# Mouse liver proteome after long-acting glucagon analogue versus vehicle in high-fat-fed wild-type mice

Wild-type mice made obese on a high-fat diet were treated with a long-acting glucagon analogue or vehicle, and whole-liver proteins were compared by label-free mass spectrometry. Glucagon signals in hepatocytes through a Gs-coupled receptor that raises cAMP and activates PKA. This study proposes that the analogue increases energy expenditure only in obese mice, through sustained cAMP/PKA signalling.

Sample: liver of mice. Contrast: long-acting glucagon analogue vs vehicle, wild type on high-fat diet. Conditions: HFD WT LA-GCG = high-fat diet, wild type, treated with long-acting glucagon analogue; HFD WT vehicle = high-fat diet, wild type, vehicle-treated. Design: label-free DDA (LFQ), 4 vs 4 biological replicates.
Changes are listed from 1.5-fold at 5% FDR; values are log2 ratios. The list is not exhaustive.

Of 2724 proteins tested, 34 were higher and 44 lower in “HFD WT LA-GCG” than in “HFD WT vehicle”.

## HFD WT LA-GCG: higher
gene	log2 fold change	consistent replicates
Cyp17a1	+5.8	4/4
Slc7a2	+5.6	4/4
Tat	+4.0	4/4
Agxt	+2.8	4/4
Cyb5r1	+2.6	2/2
Serpina6	+2.2	4/4
Slc38a3	+2.2	4/4
Cth	+2.0	4/4
Sorbs3	+1.9	4/4
Oat	+1.9	4/4
Got1	+1.8	4/4
Nnmt	+1.8	4/4
Etnk2	+1.7	4/4
Itih2	+1.6	4/4
Hip1r	+1.5	4/4
Sult1a1	+1.4	4/4
Slc25a15	+1.3	4/4
Tspan9	+1.1	4/4
Nsun2	+1.0	4/4
Enpep	+1.0	4/4
Idh3g	+1.0	4/4
Ambp	+0.9	4/4
Hspa9	+0.9	4/4
Paics	+0.9	4/4
Ogdh	+0.8	4/4
Cox20	+0.8	4/4
Fam162a	+0.8	4/4
Gnai3	+0.8	4/4
Fbp1	+0.8	4/4
Sntb1	+0.7	4/4
Scarb2	+0.6	4/4
Plec	+0.6	4/4
Atp1a1	+0.6	4/4
Mdh2	+0.6	4/4

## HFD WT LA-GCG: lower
gene	log2 fold change	consistent replicates
Cyp2c37	-4.1	2/2
Cyp2c50	-3.7	4/4
Cyp2c54	-2.7	3/3
Abcd2	-2.5	4/4
Ces1	-2.4	4/4
Hsd17b2	-2.2	4/4
Ces2c	-2.1	4/4
Ces2a	-1.7	4/4
Ces2e	-1.7	4/4
Rgn	-1.7	4/4
Ugt1a1	-1.6	4/4
Gale	-1.6	4/4
Cyp2e1	-1.5	4/4
Cyp2f2	-1.3	4/4
Hsd3b3/Hsd3b6	-1.3	4/4
Hsd3b7	-1.3	3/3
Erg28	-1.3	4/4
Sult1b1	-1.3	3/3
Glul	-1.3	4/4
Cdo1	-1.3	2/2
Slc2a2	-1.3	3/3
Cyp2j5	-1.2	4/4
Ces1e	-1.2	4/4
Ces1d	-1.2	4/4
Cyp27a1	-1.1	4/4
Gbe1	-1.1	4/4
Ddah1	-1.0	4/4
Soat2	-1.0	4/4
Eppk1	-1.0	4/4
Alad	-0.9	4/4
Atg7	-0.8	4/4
Pcyox1	-0.8	4/4
Manf	-0.8	4/4
Gstt2	-0.8	4/4
Gmppa	-0.7	4/4
Ppcs	-0.7	4/4
Aldh1a7	-0.7	4/4
Pts	-0.7	4/4
Stard5	-0.7	4/4
Pm20d1	-0.7	4/4
Erap1	-0.7	4/4
Pdia6	-0.6	4/4
Galk1	-0.6	4/4
Sec11a	-0.6	4/4

Increases centre on amino acid metabolism, including Tat, Agxt, Oat, Got1, Cth and the transporters Slc7a2 and Slc38a3. Decreases include Cyp2c enzymes, several carboxylesterases, and sterol-handling proteins such as Cyp27a1, Soat2 and Hsd3b7. Cyp17a1 rises very strongly.